**jmjc-1 (Bifunctional lysine-specific demethylase and histidyl-hydroxylase NO66), Caenorhabditis elegans [O01658]**

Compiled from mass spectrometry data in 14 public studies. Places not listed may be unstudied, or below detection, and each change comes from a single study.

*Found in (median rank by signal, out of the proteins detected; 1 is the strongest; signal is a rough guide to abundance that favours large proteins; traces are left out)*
- young adult | #1900 of 5200 (2 studies, 1400 to 2400)
- L4 larva | #2500 of 6000 (1 study)
- whole animal | #2900 of 5000 (3 studies, 2700 to 3000)
- whole organism | #3200 of 5200 (2 studies, 3100 to 3200)
- whole body | #3600 of 5300 (3 studies, 2000 to 3600)

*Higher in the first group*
- insoluble protein aggregates from Caenorhabditis elegans | day 6 vs day 0, wild type | 1.8× (n=3)
- whole adult Caenorhabditis elegans worms fed E. coli HT115 | tif-1A RNAi vs control RNAi at adult day 12 | 1.8× (n=5)
- whole adult Caenorhabditis elegans worms fed E. coli HT115 | ncl-1 RNAi vs control RNAi at adult day 2 | 2× (n=5)
- whole adult Caenorhabditis elegans worms fed E. coli HT115 | ncl-1 RNAi vs control RNAi at adult day 12 | 2.7× (n=5)

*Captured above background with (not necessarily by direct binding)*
- immunoprecipitates from wild-type Caenorhabditis elegans at day 5 of adulthood | anti-Lys48-linked polyubiquitin IP vs anti-FLAG control IP | 3.1× (n=3)
- TurboID proximity-labelling pull-downs from adult Caenorhabditis elegans | TurboID::NPP-14 pull-down vs TurboID::PIE-1 3'UTR control | 2× (n=3)